Proteome of Roseburia intestinalis DSM 14610 grown alone on fructose [1-391 of 782]

Roseburia intestinalis is a butyrate-producing Lachnospiraceae bacterium of the human colon that can use a range of dietary carbohydrates. It was grown anaerobically as a single strain in YCFA medium with fructose, and whole-cell protein from the pellet was measured by gel-based label-free mass spectrometry.

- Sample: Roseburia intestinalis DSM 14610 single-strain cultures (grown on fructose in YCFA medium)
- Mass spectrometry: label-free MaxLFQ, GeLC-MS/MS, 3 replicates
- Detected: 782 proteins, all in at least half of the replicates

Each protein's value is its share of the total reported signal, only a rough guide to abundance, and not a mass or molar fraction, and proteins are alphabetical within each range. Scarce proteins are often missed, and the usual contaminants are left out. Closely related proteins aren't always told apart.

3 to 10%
- WP_006855857.1, 3-hydroxybutyryl-CoA dehydratase

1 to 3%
- WP_006855162.1, electron transfer flavoprotein subunit alpha/FixB family protein
- WP_006855636.1, substrate-binding domain-containing protein
- WP_006855724.1, 50S ribosomal protein L7/L12
- WP_006855725.1, 50S ribosomal protein L10
- WP_006857464.1, elongation factor Ts
- WP_006858020.1, phosphoenolpyruvate carboxykinase (ATP)
- WP_006858040.1, 30S ribosomal protein S1
- WP_006858219.1, trigger factor
- WP_006858501.1, iron-containing alcohol dehydrogenase
- WP_006858548.1, acetate kinase

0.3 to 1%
- WP_006855284.1, NADP-specific glutamate dehydrogenase
- WP_006855335.1, transcription elongation factor GreA
- WP_006855887.1, transcriptional regulator
- WP_006855891.1, GDP-mannose 4,6-dehydratase
- WP_006855941.1, ABC transporter substrate-binding protein
- WP_006856140.1, hypothetical protein
- WP_006856192.1, amidohydrolase
- WP_006856202.1, ABC transporter substrate-binding protein
- WP_006856248.1, TerD family protein
- WP_006856622.1, extracellular solute-binding protein
- WP_006856626.1, glycoside hydrolase family 32 protein
- WP_006856628.1, alpha-glucosidase
- WP_006856644.1, glucose-1-phosphate cytidylyltransferase
- WP_006856887.1, ROK family glucokinase
- WP_006857199.1, cysteine synthase A
- WP_006857763.1, amino acid ABC transporter substrate-binding protein
- WP_006857855.1, 30S ribosomal protein S8
- WP_006857867.1, 50S ribosomal protein L4
- WP_006857868.1, 50S ribosomal protein L3
- WP_006857916.1, lactonase family protein
- WP_006857946.1, PLP-dependent transferase
- WP_006858029.1, threonine synthase
- WP_006858099.1, fructose-6-phosphate aldolase
- WP_006858103.1, 2,3-bisphosphoglycerate-independent phosphoglycerate mutase
- WP_006858124.1, fucose isomerase
- WP_006858125.1, DUF4867 family protein
- WP_006858140.1, cold-shock protein
- WP_006858652.1, elongation factor P
- WP_006858738.1, aspartate-semialdehyde dehydrogenase
- WP_006858754.1, ketol-acid reductoisomerase
- WP_006858907.1, ribosome recycling factor
- WP_015519990.1, 50S ribosomal protein L2
- WP_015520416.1, chaperonin GroEL
- WP_015520458.1, polymer-forming cytoskeletal protein
- WP_015521323.1, sn-glycerol-3-phosphate ABC transporter ATP-binding protein UgpC
- WP_015559362.1, hypothetical protein
- WP_015561558.1, phosphate acetyltransferase
- WP_044998444.1, beta-ketoacyl-ACP synthase II
- WP_044999254.1, diaminopimelate epimerase
- WP_055195251.1, elongation factor G
- WP_134523148.1, sugar ABC transporter substrate-binding protein
- WP_134523355.1, pyruvate, phosphate dikinase

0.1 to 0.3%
- WP_006855233.1, aminopeptidase
- WP_006855234.1, HPr(Ser) kinase/phosphatase
- WP_006855268.1, F0F1 ATP synthase subunit beta
- WP_006855300.1, 3-oxoacyl-[acyl-carrier-protein] reductase
- WP_006855301.1, ACP S-malonyltransferase
- WP_006855506.1, bifunctional 4-hydroxy-2-oxoglutarate aldolase/2-dehydro-3-deoxy-phosphogluconate aldolase
- WP_006855677.1, peptidylprolyl isomerase
- WP_006855678.1, serine--tRNA ligase
- WP_006855727.1, 50S ribosomal protein L1
- WP_006855761.1, chemotaxis protein CheV
- WP_006855808.1, dihydroorotate dehydrogenase
- WP_006855809.1, dihydroorotate dehydrogenase electron transfer subunit
- WP_006855810.1, dihydroorotase
- WP_006855825.1, sugar kinase
- WP_006855874.1, trypsin-like serine protease
- WP_006856009.1, 5-dehydro-4-deoxy-D-glucuronate isomerase
- WP_006856027.1, fibronectin type III domain-containing protein
- WP_006856045.1, oligoendopeptidase F
- WP_006856056.1, DNA-directed RNA polymerase subunit omega
- WP_006856124.1, cell division protein FtsZ
- WP_006856155.1, methylglyoxal synthase
- WP_006856172.1, NADPH-dependent glutamate synthase
- WP_006856177.1, bacteriohemerythrin
- WP_006856367.1, 50S ribosomal protein L13
- WP_006856425.1, shikimate dehydrogenase
- WP_006856630.1, carbohydrate kinase
- WP_006856634.1, 50S ribosomal protein L9
- WP_006856637.1, CDP-glucose 4,6-dehydratase
- WP_006856643.1, lipopolysaccharide biosynthesis protein RfbH
- WP_006856689.1, dTDP-4-dehydrorhamnose 3,5-epimerase
- WP_006856710.1, TIGR03905 family TSCPD domain-containing protein
- WP_006856759.1, FprA family A-type flavoprotein
- WP_006856931.1, M3 family oligoendopeptidase
- WP_006856943.1, serine hydrolase
- WP_006856994.1, phosphoglycerate dehydrogenase
- WP_006857009.1, molecular chaperone DnaK
- WP_006857090.1, FAD-dependent oxidoreductase
- WP_006857198.1, O-acetylhomoserine aminocarboxypropyltransferase/cysteine synthase
- WP_006857316.1, butyryl-CoA:acetate CoA-transferase
- WP_006857392.1, cobalt chelatase
- WP_006857498.1, flagellar motor switch protein FliG
- WP_006857765.1, amino acid ABC transporter ATP-binding protein
- WP_006857849.1, adenylate kinase
- WP_006857863.1, 30S ribosomal protein S3
- WP_006857878.1, orotidine-5'-phosphate decarboxylase
- WP_006857953.1, pyruvate:ferredoxin (flavodoxin) oxidoreductase
- WP_006858037.1, electron transport complex subunit RsxC
- WP_006858039.1, protein-glutamate O-methyltransferase CheR
- WP_006858048.1, biotin/lipoyl-binding protein
- WP_006858095.1, L-ribulose-5-phosphate 4-epimerase
- WP_006858225.1, branched-chain amino acid aminotransferase
- WP_006858277.1, reducing end xylose-releasing exo-oligoxylanase
- WP_006858283.1, glycosyl hydrolase
- WP_006858309.1, 2Fe-2S iron-sulfur cluster binding domain-containing protein
- WP_006858332.1, YggS family pyridoxal phosphate-dependent enzyme
- WP_006858550.1, phosphoribosylaminoimidazolecarboxamide formyltransferase
- WP_006858556.1, aminopeptidase P family protein
- WP_006858687.1, transketolase family protein
- WP_006858688.1, transketolase
- WP_006858926.1, methyl-accepting chemotaxis protein
- WP_006858927.1, translation initiation factor IF-3
- WP_006858947.1, chemotaxis protein CheW
- WP_006859056.1, 30S ribosomal protein S7
- WP_006859059.1, substrate-binding domain-containing protein
- WP_006859074.1, deoxyuridine 5'-triphosphate nucleotidohydrolase yncF
- WP_006859126.1, DUF2225 domain-containing protein
- WP_006859127.1, glutamine--tRNA ligase/YqeY domain fusion protein
- WP_006859165.1, RNA polymerase sigma factor RpoD
- WP_015521587.1, galactose mutarotase
- WP_015521812.1, 1-phosphofructokinase
- WP_015559910.1, IMP cyclohydrolase-like protein
- WP_015560436.1, 4Fe-4S binding protein
- WP_015560473.1, UDP-glucose 4-epimerase GalE
- WP_015560481.1, polyribonucleotide nucleotidyltransferase
- WP_015560524.1, YebC/PmpR family DNA-binding transcriptional regulator
- WP_015561166.1, HPr family phosphocarrier protein
- WP_015561195.1, HIT family protein
- WP_015561452.1, transketolase family protein
- WP_022111725.1, ornithine carbamoyltransferase
- WP_022113033.1, propionyl-CoA carboxylase subunit beta
- WP_022113042.1, transcription termination/antitermination protein NusA
- WP_022113087.1, N-acetyl sugar amidotransferase
- WP_044998452.1, phosphate/phosphite/phosphonate ABC transporter substrate-binding protein
- WP_044998454.1, phosphoenolpyruvate--protein phosphotransferase
- WP_044998455.1, PTS transporter subunit EIIA
- WP_044998978.1, NADP-dependent malic enzyme
- WP_044999298.1, chemotaxis protein
- WP_044999472.1, UDPGP type 1 family protein
- WP_044999547.1, aspartate carbamoyltransferase
- WP_055195091.1, sugar ABC transporter substrate-binding protein
- WP_082241340.1, glycogen/starch/alpha-glucan phosphorylase
- WP_082241363.1, pyridoxal 5'-phosphate synthase glutaminase subunit PdxT
- WP_134523057.1, carbohydrate ABC transporter substrate-binding protein
- WP_134523228.1, ABC transporter permease subunit
- WP_134523303.1, ribosome maturation factor RimP
- WP_134523325.1, DegV family protein
- WP_134523456.1, choloylglycine hydrolase family protein

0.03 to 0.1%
- WP_006855134.1, hypothetical protein
- WP_006855146.1, glutamine-hydrolyzing GMP synthase
- WP_006855177.1, carbamoyl phosphate synthase small subunit
- WP_006855182.1, homoserine dehydrogenase
- WP_006855186.1, virion core protein
- WP_006855190.1, S41 family peptidase
- WP_006855200.1, C40 family peptidase
- WP_006855203.1, RNA-binding protein
- WP_006855247.1, pyridoxal phosphate-dependent aminotransferase
- WP_006855254.1, galactose mutarotase
- WP_006855265.1, ATP synthase F1 subunit delta
- WP_006855296.1, ketoacyl-ACP synthase III
- WP_006855302.1, enoyl-[acyl-carrier-protein] reductase FabK
- WP_006855334.1, lysine--tRNA ligase
- WP_006855346.1, D-2-hydroxyacid dehydrogenase
- WP_006855362.1, SCP2 sterol-binding domain-containing protein
- WP_006855388.1, 1,4-alpha-glucan branching protein GlgB
- WP_006855518.1, Hsp33 family molecular chaperone HslO
- WP_006855573.1, 6-phosphofructokinase
- WP_006855584.1, carbohydrate ABC transporter substrate-binding protein
- WP_006855594.1, cyclodeaminase/cyclohydrolase family protein
- WP_006855602.1, glycosylase
- WP_006855607.1, carbohydrate ABC transporter substrate-binding protein
- WP_006855610.1, phospho-sugar mutase
- WP_006855621.1, methyl-accepting chemotaxis protein
- WP_006855634.1, sugar ABC transporter ATP-binding protein
- WP_006855637.1, hypothetical protein
- WP_006855638.1, phosphoribosylamine--glycine ligase
- WP_006855640.1, phosphoribosylglycinamide formyltransferase
- WP_006855717.1, class I SAM-dependent RNA methyltransferase
- WP_006855759.1, imidazole glycerol phosphate synthase subunit HisH
- WP_006855768.1, glycoside hydrolase family 27 protein
- WP_006855803.1, MBL fold metallo-hydrolase
- WP_006855820.1, DUF4317 domain-containing protein
- WP_006855852.1, glycosyltransferase family 2 protein
- WP_006855862.1, cyclomaltodextrinase
- WP_006855869.1, hypothetical protein
- WP_006855870.1, aminotransferase
- WP_006855873.1, hypothetical protein
- WP_006855877.1, LCP family protein
- WP_006855911.1, DUF3048 domain-containing protein
- WP_006855917.1, DJ-1/PfpI family protein
- WP_006855921.1, DUF1653 domain-containing protein
- WP_006855925.1, 4Fe-4S dicluster domain-containing protein
- WP_006855933.1, ABC transporter substrate-binding protein
- WP_006855938.1, ABC transporter permease subunit
- WP_006855953.1, XTP/dITP diphosphatase
- WP_006855961.1, glutamate-5-semialdehyde dehydrogenase
- WP_006856006.1, sporulation protein YtfJ
- WP_006856030.1, DAK2 domain-containing protein
- WP_006856055.1, guanylate kinase
- WP_006856062.1, hypothetical protein
- WP_006856071.1, ATP phosphoribosyltransferase regulatory subunit
- WP_006856121.1, MBL fold metallo-hydrolase
- WP_006856150.1, HAD family phosphatase
- WP_006856151.1, adenylosuccinate synthase
- WP_006856154.1, DegV family protein
- WP_006856193.1, purine-nucleoside phosphorylase
- WP_006856207.1, low specificity L-threonine aldolase
- WP_006856246.1, toxic anion resistance protein
- WP_006856272.1, hypothetical protein
- WP_006856280.1, septation protein SpoVG
- WP_006856282.1, NTP transferase domain-containing protein
- WP_006856297.1, response regulator transcription factor
- WP_006856308.1, phospho-sugar mutase
- WP_006856315.1, glyceraldehyde 3-phosphate reductase
- WP_006856319.1, hypoxanthine phosphoribosyltransferase
- WP_006856339.1, SseB family protein
- WP_006856347.1, hypothetical protein
- WP_006856352.1, VanW family protein
- WP_006856368.1, 30S ribosomal protein S9
- WP_006856382.1, fibronectin type III domain protein
- WP_006856402.1, D-alanine--D-alanine ligase
- WP_006856411.1, methionyl aminopeptidase
- WP_006856418.1, carbohydrate ABC transporter substrate-binding protein
- WP_006856421.1, alpha-N-arabinofuranosidase
- WP_006856423.1, oleate hydratase
- WP_006856429.1, shikimate dehydrogenase
- WP_006856451.1, protein translocase subunit SecDF
- WP_006856498.1, S1 RNA-binding domain-containing protein
- WP_006856507.1, HAD family hydrolase
- WP_006856508.1, carboxypeptidase M32
- WP_006856512.1, hypothetical protein
- WP_006856568.1, peptidase T
- WP_006856580.1, stage 0 sporulation family protein
- WP_006856629.1, alpha-galactosidase
- WP_006856642.1, thiamine pyrophosphate-binding protein
- WP_006856672.1, fibronectin type III domain protein
- WP_006856679.1, NAD-dependent epimerase/dehydratase family protein
- WP_006856693.1, HPr family phosphocarrier protein
- WP_006856694.1, phosphoglucosamine mutase
- WP_006856722.1, ABC transporter substrate-binding protein
- WP_006856794.1, glycoside hydrolase family 125 protein
- WP_006856799.1, ABC transporter substrate-binding protein
- WP_006856814.1, DUF1349 domain-containing protein
- WP_006856875.1, alpha-mannosidase
- WP_006856969.1, HlyD family efflux transporter periplasmic adaptor subunit
- WP_006856976.1, IMP dehydrogenase
- WP_006856981.1, chorismate synthase
- WP_006856993.1, 3-phosphoserine/phosphohydroxythreonine transaminase
- WP_006857002.1, glycine--tRNA ligase
- WP_006857007.1, heat-inducible transcription repressor HrcA
- WP_006857008.1, nucleotide exchange factor GrpE
- WP_006857010.1, molecular chaperone DnaJ
- WP_006857014.1, 4-hydroxy-tetrahydrodipicolinate synthase
- WP_006857015.1, 4-hydroxy-tetrahydrodipicolinate reductase
- WP_006857018.1, saccharopine dehydrogenase family protein
- WP_006857021.1, N-carbamoylputrescine amidase
- WP_006857091.1, NAD(P)/FAD-dependent oxidoreductase
- WP_006857093.1, glycerol kinase GlpK
- WP_006857119.1, zinc ribbon domain-containing protein
- WP_006857197.1, Fe-S cluster assembly scaffold protein NifU
- WP_006857228.1, class I SAM-dependent rRNA methyltransferase
- WP_006857409.1, aldo/keto reductase
- WP_006857452.1, methyl-accepting chemotaxis protein
- WP_006857482.1, response regulator
- WP_006857485.1, flagellar basal body-associated FliL family protein
- WP_006857489.1, flagellar hook-basal body complex protein
- WP_006857503.1, GTP-sensing pleiotropic transcriptional regulator CodY
- WP_006857587.1, flagellar brake protein
- WP_006857626.1, phosphopentomutase
- WP_006857643.1, SH3 domain-containing protein
- WP_006857668.1, septum site-determining protein MinD
- WP_006857699.1, NUDIX hydrolase
- WP_006857734.1, hypothetical protein
- WP_006857746.1, response regulator transcription factor
- WP_006857747.1, ParB/RepB/Spo0J family partition protein
- WP_006857848.1, type I methionyl aminopeptidase
- WP_006857927.1, 50S ribosomal protein L11 methyltransferase
- WP_006857934.1, S-ribosylhomocysteine lyase
- WP_006857939.1, LL-diaminopimelate aminotransferase
- WP_006857955.1, ATP-binding cassette domain-containing protein
- WP_006857959.1, polysaccharide deacetylase family protein
- WP_006858042.1, (d)CMP kinase
- WP_006858046.1, oxaloacetate decarboxylase subunit alpha
- WP_006858059.1, 30S ribosome-binding factor RbfA
- WP_006858060.1, translation initiation factor IF-2
- WP_006858098.1, transketolase
- WP_006858100.1, L-arabinose isomerase
- WP_006858107.1, histidinol-phosphatase HisJ family protein
- WP_006858153.1, phosphoribosylaminoimidazolesuccinocarboxamide synthase
- WP_006858169.1, alanine--glyoxylate aminotransferase family protein
- WP_006858170.1, chemotaxis protein
- WP_006858173.1, flavin reductase
- WP_006858213.1, pyruvate kinase
- WP_006858217.1, ATP-dependent protease ATP-binding subunit ClpX
- WP_006858260.1
- WP_006858263.1, UDP-glucose--hexose-1-phosphate uridylyltransferase
- WP_006858264.1, galactokinase
- WP_006858271.1, extracellular solute-binding protein
- WP_006858274.1, glycoside hydrolase family 43 protein
- WP_006858302.1, formate--tetrahydrofolate ligase
- WP_006858336.1, cytidylate kinase-like family protein
- WP_006858340.1, D-tyrosyl-tRNA(Tyr) deacylase
- WP_006858406.1, argininosuccinate synthase
- WP_006858543.1, ribonuclease III
- WP_006858552.1, PFL family protein
- WP_006858562.1, cysteine--tRNA ligase
- WP_006858578.1, acyl-CoA thioesterase
- WP_006858586.1, nicotinate phosphoribosyltransferase
- WP_006858601.1, serine hydrolase
- WP_006858657.1, redox-regulated ATPase YchF
- WP_006858712.1, heavy metal translocating P-type ATPase
- WP_006858715.1, hypothetical protein
- WP_006858773.1, UDP-N-acetylglucosamine pyrophosphorylase
- WP_006858827.1, thioesterase family protein
- WP_006858828.1, anaerobic ribonucleoside-triphosphate reductase
- WP_006858876.1, metal-dependent transcriptional regulator
- WP_006858982.1, NAD(P)/FAD-dependent oxidoreductase
- WP_006858989.1, SufD family Fe-S cluster assembly protein
- WP_006859003.1, HD domain-containing protein
- WP_006859005.1, response regulator transcription factor
- WP_006859048.1, DNA-directed RNA polymerase subunit beta'
- WP_006859153.1, methionyl-tRNA formyltransferase
- WP_006859176.1, peptide deformylase
- WP_006859670.1, hypothetical protein
- WP_015520028.1, carbamate kinase
- WP_015520447.1, chemotaxis protein CheA
- WP_015520616.1, 3-deoxy-7-phosphoheptulonate synthase
- WP_015520659.1, HD domain-containing protein
- WP_015521280.1, phosphate acyltransferase PlsX
- WP_015521551.1, M18 family aminopeptidase
- WP_015521979.1, rod shape-determining protein
- WP_015522301.1, ribose 5-phosphate isomerase B
- WP_015559543.1, dTDP-4-dehydrorhamnose reductase
- WP_015559611.1, radical SAM protein
- WP_015559782.1, GDP-L-fucose synthase
- WP_015559928.1, amino acid ABC transporter ATP-binding protein
- WP_015559942.1, tryptophan--tRNA ligase
- WP_015560000.1, nitroreductase family protein
- WP_015560217.1, Lrp/AsnC family transcriptional regulator
- WP_015560247.1, GNAT family N-acetyltransferase
- WP_015560519.1, NADP-dependent isocitrate dehydrogenase
- WP_015561252.1, phosphoribosylformylglycinamidine cyclo-ligase
- WP_015561451.1, lactaldehyde reductase
- WP_022111945.1, 6-phosphofructokinase
- WP_022112191.1, response regulator transcription factor
- WP_022112240.1, NAD(P)-dependent glycerol-3-phosphate dehydrogenase
- WP_022112887.1, 16S rRNA (cytosine(1402)-N(4))-methyltransferase RsmH
- WP_022112969.1, ribosome assembly RNA-binding protein YhbY
- WP_022113002.1, xanthine phosphoribosyltransferase
- WP_022113196.1, DNA polymerase III subunit beta
- WP_022113200.1, ParA family protein
- WP_022113202.1, beta-galactosidase/beta-glucuronidase
- WP_022113335.1, methionine adenosyltransferase
- WP_044998431.1, nucleoid-associated protein
- WP_044998450.1, hydratase
- WP_044998451.1, response regulator transcription factor
- WP_044998497.1, bifunctional 5,10-methylenetetrahydrofolate dehydrogenase/5,10-methenyltetrahydrofolate cyclohydrolase
- WP_044998499.1, glycosidase
- WP_044998651.1, glucuronate isomerase
- WP_044998653.1, tagaturonate reductase
- WP_044998687.1, 4-alpha-glucanotransferase
- WP_044998696.1, YicC family protein
- WP_044998777.1, DegV family protein
- WP_044998851.1, sucrose phosphorylase
- WP_044998866.1, dTDP-glucose 4,6-dehydratase
- WP_044998875.1, aspartate kinase
- WP_044998904.1, ROK family protein
- WP_044999151.1, carbon starvation protein A
- WP_044999248.1, BMP family ABC transporter substrate-binding protein
- WP_044999444.1, threonine ammonia-lyase
- WP_044999450.1, DUF177 domain-containing protein
- WP_044999495.1, Asp-tRNA(Asn)/Glu-tRNA(Gln) amidotransferase subunit GatC
- WP_082241348.1, glucose-1-phosphate adenylyltransferase
- WP_082241366.1, transcription antitermination factor NusB
- WP_082241381.1, bifunctional glutamate N-acetyltransferase/amino-acid acetyltransferase ArgJ
- WP_118413000.1, peptide chain release factor 2
- WP_118591962.1, beta-glucosidase
- WP_118592161.1, methyl-accepting chemotaxis protein
- WP_118772622.1, HAMP domain-containing protein
- WP_118772939.1, GTP-binding protein
- WP_134523005.1, cysteine desulfurase NifS
- WP_134523033.1, C69 family dipeptidase
- WP_134523062.1, isoleucine--tRNA ligase
- WP_134523267.1, aminoacyl-histidine dipeptidase
- WP_134523391.1, insulinase family protein
- WP_134523399.1, M42 family metallopeptidase
- WP_134523425.1, peptidyl-prolyl cis-trans isomerase
- WP_134523446.1, choloylglycine hydrolase family protein
- WP_134523450.1, HAD family hydrolase

Translation factors and ribosomal proteins rank high, alongside 3-hydroxybutyryl-CoA dehydratase and an electron transfer flavoprotein of butyrate formation. Acetate kinase with phosphate acetyltransferase and an iron-containing alcohol dehydrogenase point to mixed fermentation. A glycoside hydrolase family 32 enzyme and an alpha-glucosidase represent sugar utilisation.